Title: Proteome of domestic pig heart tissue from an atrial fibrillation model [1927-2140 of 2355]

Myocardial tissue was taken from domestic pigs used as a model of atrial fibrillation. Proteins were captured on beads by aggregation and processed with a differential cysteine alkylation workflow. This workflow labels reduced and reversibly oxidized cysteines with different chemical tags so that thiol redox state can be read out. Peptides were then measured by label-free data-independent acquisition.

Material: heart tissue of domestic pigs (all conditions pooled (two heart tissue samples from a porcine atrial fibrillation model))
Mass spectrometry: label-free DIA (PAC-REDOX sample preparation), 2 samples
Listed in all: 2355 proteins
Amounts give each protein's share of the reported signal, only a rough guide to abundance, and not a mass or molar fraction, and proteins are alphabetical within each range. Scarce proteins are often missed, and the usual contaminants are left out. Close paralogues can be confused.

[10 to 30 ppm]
gene	description
A0A5G2QMC1	
A0A5G2QN35	UEV domain-containing protein
A0A5G2R529	Cordon-bleu WH2 repeat protein
AARS2	Alanine--tRNA ligase
ABRAXAS2	Abraxas 2, BRISC complex subunit
ACAA1	3-ketoacyl-CoA thiolase, peroxisomal isoform X1
ACACA	Acetyl-CoA carboxylase 1
ACOX2	Acyl-coenzyme A oxidase
ACSM3	medium-chain acyl-CoA ligase
ACTR10	Actin-related protein 10
ADAM10	Disintegrin and metalloproteinase domain-containing protein 10
ADCY6	Adenylate cyclase type 6
AFDN	Afadin
AGFG1	Arf-GAP domain and FG repeat-containing protein 1
AGO3	Protein argonaute-1
AGPS	Alkylglycerone-phosphate synthase
AGXT2	Alanine--glyoxylate aminotransferase 2, mitochondrial
AIMP2	Aminoacyl tRNA synthase complex-interacting multifunctional protein 2
AMT	Aminomethyltransferase, mitochondrial
ANO10	Anoctamin
ANP32B	Acidic leucine-rich nuclear phosphoprotein 32 family member
ANP32E	Acidic leucine-rich nuclear phosphoprotein 32 family member
AP1G1	AP-1 complex subunit gamma
AP3B1	AP-3 complex subunit beta
APCS	Serum amyloid P-component
APPL1	DCC-interacting protein 13-alpha
ARF6	ADP-ribosylation factor 6
ARHGDIB	Rho GDP dissociation inhibitor beta
ATP6V1E1	ATPase H+ transporting V1 subunit E1
ATP6V1G1	V-type proton ATPase subunit G
ATPAF1	ATP synthase mitochondrial F1 complex assembly factor 1
BAK1	Bcl-2 homologous antagonist/killer
BANF1	Barrier-to-autointegration factor
BUB3	Mitotic checkpoint protein BUB3
C8B	Complement component C8 beta chain
C9	Complement component C9
C9H11orf54	Chromosome 9 C11orf54 homolog
CAMKK2	calcium/calmodulin-dependent protein kinase
CARS1	Cysteine--tRNA ligase, cytoplasmic
CCAR2	Cell cycle and apoptosis regulator 2
CDK5	Cyclin-dependent kinase 5
CHN1	Chimaerin
CLASP1	CLIP-associating protein 1
CLASP2	CLIP-associating protein 1
CNP	2',3'-cyclic-nucleotide 3'-phosphodiesterase
COPE	Coatomer subunit epsilon
COPG2	Coatomer subunit gamma
COPS3	COP9 signalosome subunit 3
COPS5	COP9 signalosome complex subunit 5
COPZ1	Coatomer subunit zeta
CORO1A	Coronin
CPNE1	Copine-1
CPPED1	Serine/threonine-protein phosphatase CPPED1
CSNK1A1	Casein kinase I isoform alpha
CTSA	Carboxypeptidase
CTSC	Dipeptidyl peptidase 1
CTSZ	Cathepsin Z
CUL3	Cullin-3
DDX5	Probable ATP-dependent RNA helicase DDX5
DEK	Protein DEK
DLG1	Disks large homolog 1
DPM1	Dolichol-phosphate mannosyltransferase subunit 1
DTD1	D-aminoacyl-tRNA deacylase
DYNC1LI1	Dynein light intermediate chain
ECSIT	Evolutionarily conserved signaling intermediate in Toll pathway, mitochondrial
EGFLAM	Pikachurin
EIF3I	Eukaryotic translation initiation factor 3 subunit I
EIF3M	Eukaryotic translation initiation factor 3 subunit M
EMC7	Endoplasmic reticulum membrane protein complex subunit 7
EOGT	EGF domain-specific O-linked N-acetylglucosamine transferase
EPN2	Epsin 2
FAAH	Fatty-acid amide hydrolase 1
FAM98B	Family with sequence similarity 98 member B
FBLN2	Fibulin 2
FMO2	Flavin-containing monooxygenase
GCAT	2-amino-3-ketobutyrate coenzyme A ligase, mitochondrial
GCN1	Stalled ribosome sensor GCN1
GLIPR2	Golgi-associated plant pathogenesis-related protein 1
GLRX	Glutaredoxin-1
GLS	glutaminase
GMPPA	Mannose-1-phosphate guanylyltransferase regulatory subunit alpha
GMPR	GMP reductase
GRSF1	G-rich sequence factor 1
GSK3A	[tau protein] kinase
GSPT1	G1 to S phase transition 1
GSS	Glutathione synthetase
HBS1L	HBS1 like translational GTPase
HDHD3	Haloacid dehalogenase-like hydrolase domain-containing protein 3
HEBP1	Heme-binding protein 1
HMOX2	Heme oxygenase 1
HNRNPDL	Heterogeneous nuclear ribonucleoprotein D-like
HSCB	Iron-sulfur cluster co-chaperone protein HscB
HSDL1	Inactive hydroxysteroid dehydrogenase-like protein 1
I3LG96	
INPP4B	phosphatidylinositol-3,4-bisphosphate 4-phosphatase
KLC1	Kinesin light chain
LACTB	Lactamase beta
LARS1	Leucine--tRNA ligase, cytoplasmic
LMAN2L	Lectin, mannose binding 2 like
LRRC40	Leucine-rich repeat protein SHOC-2
MAP2K3	mitogen-activated protein kinase kinase
MBLAC1	Metallo-beta-lactamase domain-containing protein 1
MCU	Calcium uniporter protein
MFGE8	Lactadherin
MFN1	Mitochondrial mitofusin 1
MIGA2	Mitoguardin 2
MMAA	Metabolism of cobalamin associated A
MMRN2	Multimerin-2
MRPL9	Large ribosomal subunit protein bL9m
MRPS22	Mitochondrial ribosomal protein S22
MRPS26	Small ribosomal subunit protein mS26
MRRF	Ribosome-recycling factor, mitochondrial
MTOR	Serine/threonine-protein kinase mTOR
MTX1	Metaxin-1
MUL1	RING-type E3 ubiquitin transferase
MVB12A	Multivesicular body subunit 12A
MYBBP1A	MYB binding protein 1a
MYDGF	Myeloid derived growth factor
MYG1	MYG1 exonuclease
MYO18A	Unconventional myosin-XVIIIa
NAGK	N-acetyl-D-glucosamine kinase
NAPRT1	Nicotinate phosphoribosyltransferase
NDRG1	N-myc downstream regulated 1
NEK7	NEK6-subfamily protein kinase
NEK9	Serine/threonine-protein kinase Nek9
NFS1	Cysteine desulfurase
NMNAT3	Nicotinamide-nucleotide adenylyltransferase
NPLOC4	Nuclear protein localization protein 4 homolog
NT5C2	Cytosolic purine 5'-nucleotidase
NT5C3A	5'-nucleotidase
NUBPL	Iron-sulfur cluster transfer protein NUBPL
NUDT16	U8 snoRNA-decapping enzyme
OMA1	Metalloendopeptidase OMA1, mitochondrial
OPLAH	5-oxoprolinase, ATP-hydrolysing
OSBPL2	Oxysterol-binding protein
PACSIN2	Protein kinase C and casein kinase substrate in neurons 2
PALS2	MAGUK p55 subfamily member 6 isoform X1
PARP1	Poly [ADP-ribose] polymerase
PBXIP1	PBX homeobox interacting protein 1
PDE12	2',5'-phosphodiesterase 12
PDE4D	Phosphodiesterase
PGM2	Phosphoglucomutase 2
PHKB	Phosphorylase b kinase regulatory subunit
PITRM1	Presequence protease, mitochondrial
PLA2G7	Platelet-activating factor acetylhydrolase
PLCD1	Phosphoinositide phospholipase C
PLIN5	Perilipin-5
PNPO	Pyridoxine-5'-phosphate oxidase
PPP2R5D	Serine/threonine-protein phosphatase 2A 56 kDa regulatory subunit
PPP2R5E	Serine/threonine-protein phosphatase 2A 56 kDa regulatory subunit
PRPSAP1	Phosphoribosyl pyrophosphate synthetase associated protein 1
PTGS1	Prostaglandin G/H synthase 1
PTRH1	peptidyl-tRNA hydrolase
RAB31	RAB31, member RAS onco family
RAB9B	small monomeric GTPase
RABGGTA	Geranylgeranyl transferase type-2 subunit alpha
RALA	small monomeric GTPase
RAP1GDS1	Rap1 GTPase-GDP dissociation stimulator 1
RAP2A	Ras-related protein Rap-2a
RBM14	RNA-binding protein 14
RBM3	RNA-binding protein 3
RDH11	NADP-retinol dehydrogenase
RGS6	Regulator of G protein signaling 6
RMND1	Required for meiotic nuclear division 1 homolog
ROCK2	Rho-associated protein kinase 2
RPRD1B	Regulation of nuclear pre-mRNA domain-containing protein
RUSC1	Farnesyl pyrophosphate synthase
RYR3	Ryanodine receptor 3
SEC11C	Signal peptidase complex catalytic subunit SEC11
SEC24D	SEC24 homolog D, COPII coat complex component
SEPTIN11	Septin
SEPTIN6	Septin
SERPINA7	Thyroxine-binding globulin
SET	SET nuclear proto-onco
SF3B1	Splicing factor 3B subunit 1
SLC12A7	Solute carrier family 12 member 7
SLC25A10	Mitochondrial dicarboxylate carrier
SLK	non-specific serine/threonine protein kinase
SMPDL3B	Acid sphingomyelinase-like phosphodiesterase
SNF8	Vacuolar-sorting protein SNF8
SNRPA	U1 small nuclear ribonucleoprotein A
SNRPA1	Small nuclear ribonucleoprotein polypeptide A'
SNU13	NHP2-like protein 1
STK26	non-specific serine/threonine protein kinase
STRIP2	Striatin interacting protein 2
SUGT1	Protein SGT1 homolog
TBC1D17	TBC1 domain family member 17
TCN1	Transcobalamin-1
TGFB1I1	Transforming growth factor beta-1-induced transcript 1 protein
THNSL2	Threonine synthase-like 2
TIMM17B	Translocase of inner mitochondrial membrane 17B
TMBIM6	Bax inhibitor 1
TMCO1	Calcium load-activated calcium channel
TMED7	Transmembrane emp24 domain-containing protein 7
TOM1L2	TOM1-like protein 2 isoform 3
TOP2B	DNA topoisomerase 2
TPD52L2	TPD52 like 2
TRIM28	Transcription intermediary factor 1-beta
TSN	Translin
TUBA8	Tubulin alpha chain
TUBB3	Tubulin beta chain
UBAP2L	Ubiquitin associated protein 2 like
UBQLN2	Ubiquilin 2
UCHL5	Ubiquitin carboxyl-terminal hydrolase isozyme L5
UFL1	E3 UFM1-protein ligase 1
USP10	Ubiquitin carboxyl-terminal hydrolase
USP47	Ubiquitin carboxyl-terminal hydrolase 47
VASP	Vasodilator-stimulated phosphoprotein
VKORC1L1	vitamin-K-epoxide reductase (warfarin-sensitive)
VPS29	Vacuolar protein sorting-associated protein 29
WARS2	Tryptophan--tRNA ligase, mitochondrial
XPO7	Exportin 7
YARS1	Tyrosine--tRNA ligase
YBX3	Y-box binding protein 3